Mkrn2 (E3 ubiquitin-protein ligase makorin-2), Mus musculus [Q9ERV1]

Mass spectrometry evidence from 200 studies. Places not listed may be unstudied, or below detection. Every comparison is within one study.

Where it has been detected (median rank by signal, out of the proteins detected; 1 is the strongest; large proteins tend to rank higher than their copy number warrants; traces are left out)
* Hepa 1-6 cells — no. 910 of 7800 (1 study)
* T-cell blasts — no. 1500 of 4100 (1 study)
* fetal liver HSPCs — no. 1600 of 3800 (1 study)
* muscle stem cells — no. 2300 of 6900 (1 study)
* tibialis anterior muscle — no. 1300 of 2000 (1 study)
* lymph node T cells — no. 2500 of 7000 (1 study)
* oocytes — no. 2100 of 4700 (2 studies, 2000 to 2200)
* skeletal muscle — no. 2200 of 4600 (5 studies, 1500 to 4300)
* pancreatic epithelial cells — no. 2300 of 5400 (1 study)
* lens fiber cells — no. 1500 of 2300 (1 study)
* astrocytes — no. 2500 of 6200 (1 study)
* late 1-cell embryo — no. 2300 of 5200 (2 studies, 2100 to 2600)
* CGR8 cells — no. 2500 of 6000 (1 study)
* MII oocytes — no. 2400 of 5200 (2 studies, 2200 to 2600)
* reticulocytes — no. 1700 of 2500 (1 study)
* gonadal adipose tissue — no. 2700 of 6400 (1 study)
* heart — no. 2400 of 4700 (12 studies, middle half 2100 to 3100)
* muscle — no. 2000 of 3500 (1 study)
* subcutaneous adipose tissue — no. 2700 of 6200 (2 studies, 1400 to 4100)
* heart left ventricle — no. 2500 of 5000 (3 studies, 2300 to 2500)
* lung adenocarcinoma cells — no. 2700 of 5500 (1 study)
* quadriceps muscle — no. 2500 of 4700 (2 studies, 2200 to 2800)
* mini-oocytes — no. 2900 of 6000 (1 study)
* cardiomyocytes — no. 2800 of 5800 (2 studies, 2100 to 3500)
* full-grown oocytes — no. 2500 of 4200 (1 study)
* bone marrow inflammatory monocytes — no. 3100 of 6700 (1 study)
* neural progenitor cells — no. 3100 of 6300 (1 study)
* soleus muscle — no. 2700 of 4900 (4 studies, 2300 to 3400)
* diaphragm — no. 3100 of 6100 (1 study)
* spermatogonia — no. 3000 of 5900 (2 studies, 2700 to 3400)
* left atrium — no. 2900 of 5300 (2 studies, 2200 to 3500)
* glomerulus — no. 3100 of 6300 (1 study)
* B16-F10 cells — no. 3400 of 7400 (1 study)
* left ventricle — no. 2800 of 4900 (4 studies, 2100 to 3500)
* late 2-cell embryo — no. 2900 of 5200 (2 studies)
* forebrain excitatory neurons — no. 2700 of 4700 (1 study)
* right ventricle — no. 2900 of 4900 (3 studies, 2400 to 3000)
* gastrocnemius muscle — no. 2600 of 4100 (3 studies, 1300 to 2700)
* epididymal white adipose tissue — no. 3400 of 6700 (2 studies, 3200 to 3600)
* skin fibroblasts — no. 3000 of 5400 (1 study)
* intestinal crypts — no. 2700 of 4100 (1 study)
* right atrium — no. 3100 of 5500 (2 studies, 2500 to 3700)
* visceral adipose tissue — no. 3300 of 6300 (2 studies, 2400 to 4300)
* bone marrow-derived macrophages — no. 3800 of 8000 (2 studies, 3100 to 4400)
* embryonic stem cells — no. 3200 of 5900 (14 studies, middle half 3000 to 3500)
* aorta — no. 2900 of 4600 (2 studies, 2600 to 3100)
* Neuro-2a cells — no. 3600 of 7200 (2 studies, 3600 to 3700)
* spermatocytes — no. 3600 of 7000 (1 study)
* MIN6 cells — no. 3900 of 8300 (1 study)
* B cells — no. 3600 of 7200 (2 studies, 3100 to 4200)
* γδT17 cells — no. 3400 of 6100 (1 study)
* primary neurons — no. 4200 of 9200 (1 study)
* B16 cells — no. 3300 of 5600 (1 study)
* colon epithelium (Mus musculus with Citrobacter rodentium) — no. 3500 of 6300 (1 study)
* Th2 cells — no. 3800 of 7200 (2 studies, 3000 to 4600)
* naive CD4+ T cells — no. 3000 of 4500 (1 study)
* subcutaneous white adipose tissue — no. 3800 of 7100 (2 studies, 2900 to 4700)
* blastocyst — no. 3300 of 5200 (2 studies, 2900 to 3600)
* pancreatic cancer cells — no. 3800 of 7100 (1 study)
* hypothalamus — no. 3800 of 6700 (2 studies, 3600 to 4000)
* activated CD4+ T cells — no. 3200 of 4800 (1 study)
* ML-1 cells — no. 3900 of 7000 (1 study)
* cortical neurons — no. 3900 of 7000 (2 studies, 3600 to 4100)
* peritoneal exudate cells — no. 3200 of 4700 (1 study)
* colon epithelial cells — no. 4100 of 7700 (1 study)
* liver — no. 3700 of 6400 (18 studies, middle half 3100 to 4300)
* AML cells — no. 3500 of 5600 (1 study)
* CD4+ T cells — no. 4100 of 7400 (3 studies, 3600 to 4800)
* prefrontal cortex — no. 3800 of 6400 (1 study)
* pancreas — no. 4100 of 7400 (2 studies, 3600 to 4600)
* C2C12 cells — no. 4000 of 7200 (1 study)
* E0771 cells — no. 3700 of 6000 (1 study)
* adipose tissue — no. 3900 of 6500 (1 study)
* dorsal root ganglion — no. 4300 of 7900 (3 studies, 3100 to 5000)
* brown adipose tissue — no. 3700 of 6000 (5 studies, 1800 to 4400)
* lung — no. 4300 of 7900 (5 studies, 2000 to 5500)
* CD8+ T cells — no. 4100 of 7100 (7 studies, 2900 to 4400)
* embryo head — no. 4200 of 7400 (1 study)
* spleen — no. 4500 of 8400 (4 studies, 3500 to 5400)
* hepatoma cells — no. 4600 of 8600 (1 study)
* hippocampal neurons — no. 4300 of 7300 (2 studies, 4200 to 4400)
* T cells — no. 4100 of 6800 (2 studies)
* glomeruli — no. 5000 of 9700 (1 study)
* thoracic aorta — no. 4500 of 7900 (1 study)
* pancreatic islets — no. 4700 of 8500 (2 studies, 4400 to 5000)
* large intestine — no. 4300 of 7300 (1 study)
* thalamus — no. 4800 of 8800 (1 study)
* peritoneal macrophages — no. 4200 of 6800 (1 study)
* sciatic nerve — no. 4300 of 7000 (3 studies, 2600 to 4700)
* hematopoietic progenitor cells — no. 4200 of 6600 (1 study)
* cerebral cortex — no. 4300 of 6800 (4 studies, 3300 to 4600)
* brain — no. 4600 of 7600 (9 studies, middle half 4000 to 4900)
* pluripotent stem cells — no. 4400 of 7000 (1 study)
* splenic red pulp macrophages — no. 4200 of 6400 (1 study)
* tenocytes — no. 4200 of 6200 (1 study)
* BV-2 cells — no. 4200 of 6200 (3 studies, 4000 to 5200)
* NSC-34 cells — no. 4200 of 6300 (1 study)
* hippocampus — no. 4600 of 7500 (4 studies, 4400 to 4800)
* embryonic fibroblasts — no. 4800 of 8000 (6 studies, 3000 to 5700)
* podocytes — no. 4700 of 7400 (1 study)
* lung fibroblasts — no. 4600 of 7100 (1 study)
* NIH-3T3 cells — no. 4500 of 6800 (2 studies, 4400 to 4600)
* somites — no. 4700 of 7500 (1 study)
* spinal cord stem cell cultures — no. 4800 of 7700 (1 study)
* blood progenitor cells — no. 5000 of 8300 (1 study)
* posterior presomitic mesoderm — no. 4800 of 7400 (1 study)
* neuroblastoma tumor — no. 5100 of 8200 (2 studies, 3700 to 6500)
* cytotoxic T cells — no. 4600 of 6700 (2 studies)
* striatum — no. 5200 of 8300 (2 studies, 5100 to 5200)
* fibroblasts — no. 5100 of 7900 (1 study)
* kidney — no. 5500 of 9200 (2 studies, 5300 to 5800)
* retina — no. 5100 of 7700 (1 study)
* forebrain — no. 5100 of 7600 (1 study)
* colon — no. 5500 of 8700 (2 studies, 5000 to 6000)
* anterior presomitic mesoderm — no. 5200 of 7500 (1 study)
* kidney glomerulus — no. 5600 of 8800 (1 study)
* stomach — no. 5200 of 7700 (3 studies, 4500 to 5800)
* ovary — no. 5400 of 7900 (1 study)
* IMG microglial cells — no. 5700 of 8100 (1 study)

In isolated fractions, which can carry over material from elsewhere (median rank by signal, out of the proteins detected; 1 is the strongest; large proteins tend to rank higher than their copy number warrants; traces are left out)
* heart left ventricle, soluble fraction — no. 1600 of 5500 (1 study)

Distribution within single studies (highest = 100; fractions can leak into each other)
* skeletal muscle 100, heart 72, gonadal adipose tissue 46, subcutaneous white adipose tissue 43, down to spleen 21
* dorsal spinal cord 100, dorsal root ganglion 7, sciatic nerve 5, paw skin 5

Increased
* anti-CD40 + IL-4 (40 h) vs naive — B cells purified from lymph nodes of adult C57BL/6 mice — 1.7× (n=3)
* anti-IgM (40 h) vs naive — B cells purified from lymph nodes of adult C57BL/6 mice — 2.2× (n=3)
* anti-IgM + anti-CD40 (40 h) vs naive — B cells purified from lymph nodes of adult C57BL/6 mice — 1.8× (n=3)
* anti-IgM + anti-CD40 + IL-4 (40 h) vs naive — B cells purified from lymph nodes of adult C57BL/6 mice — 2.1× (n=3)
* anti-IgM + IL-4 (40 h) vs naive — B cells purified from lymph nodes of adult C57BL/6 mice — 2.3× (n=3)
* CD3/CD28 stimulation for 48 h vs not stimulated, Foxk1 knockout — CD8+ T cells from wild-type mice — 1.6× (n=4)

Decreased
* Myc knockout vs control — splenic follicular B cells from mice, sorted and activated in culture with anti-IgM and IL-4 for 24 h — 1.7× (n=3)
* high-fat diet vs normal chow diet — interscapular brown adipose tissue of mice — 1.4× (n=4)
* wild-type C. rodentium-attached cells (6 dpi) vs uninfected — EpCAM+ colonic epithelial cells sorted from distal colon of C57BL/6 mice — 1.3× (n=3)
* 72 h of epiblast-like cell induction vs untreated — mouse embryonic stem cells (E14TG2a) differentiated towards epiblast-like cells — 1.7× (n=4)
* serum/LIF steady state vs 2iL ground state — mouse E14Tg2a embryonic stem cells — 1.7× (n=3)
* heterozygous Chchd10 mutant knock-in vs wild type — heart tissue of mice — 1.4× (n=4)
* osmotic stress (sucrose 450 mosm/L, 24 h) vs control medium, both mock transfected — mouse embryonic fibroblast (MEF) cells — 2.8× (n=5)
* osmotic stress (sucrose 450 mosm/L, 24 h) vs control medium, both Bpgm knockdown — mouse embryonic fibroblast (MEF) cells — 2.3× (n=5)
* Pkp2 conditional knockout vs control — right ventricle of mice — 1.3× (n=5)
* 4 weeks vs 1 week of age — spleen of C57BL/6J mice — 2.1× (n=10)

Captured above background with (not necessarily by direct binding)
* poly(A:U) vs poly(U) — nucleic acid affinity pull-downs from lysates of mouse RAW 264.7 macrophages — quantified only in poly(A:U) (n=4)

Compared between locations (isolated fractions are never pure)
* dorsal spinal cord vs dorsal root ganglia — Mus musculus — 14× higher (n=6)
* left atrium vs left ventricle — heart tissue of mice — 1.8× lower (n=3)
* right atrium vs right ventricle — heart tissue of mice — 1.6× lower (n=3)
* TIS vs parental cell lysate — Mus musculus T-cell blasts — 57× lower (n=3)
* TIS vs parental cell lysate — Mus musculus T-cell blasts — quantified only in CD8 T cells (n=3)
* exosomes vs parental cell lysate — Mus musculus T-cell blasts — quantified only in CD8 T cells (n=3)

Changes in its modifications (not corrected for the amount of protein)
* S139 phosphorylation (Q9ERV1): chronic insulin vs untreated, both insulin-stimulated — mouse 3T3-L1 adipocytes differentiated in culture — 1.8× lower (n=4)
* S139 phosphorylation (Q9ERV1): TNF vs untreated, both insulin-stimulated — mouse 3T3-L1 adipocytes differentiated in culture — 2.3× lower (n=4)
* S139 phosphorylation (Q9ERV1): TNF vs untreated, both unstimulated — mouse 3T3-L1 adipocytes differentiated in culture — 1.7× lower (n=4)
* S139 phosphorylation (Q9ERV1): JAK2 V617F vs wild-type JAK2, both untreated — mouse Ba/F3 pro-B cells expressing JAK2 — 2.6× higher (n=4)
* S139 phosphorylation (Q9ERV1): HBSS starvation (1 h) vs fed DMEM, in ULK1-re-expressing cells — ULK1/ULK2 double knockout mouse embryonic fibroblasts — 1.5× higher (n=5)
* S365 phosphorylation (Q9ERV1): enalapril and metoprolol vs saline, in sham-operated mice — left ventricle tissue of adult mice — 2.3× lower (n=6)
* T122 phosphorylation (Q9ERV1): Ybx1 shRNA knockdown vs non-targeting shRNA — mouse Ba/F3 pro-B cells expressing JAK2 V617F — 2.2× higher (n=4)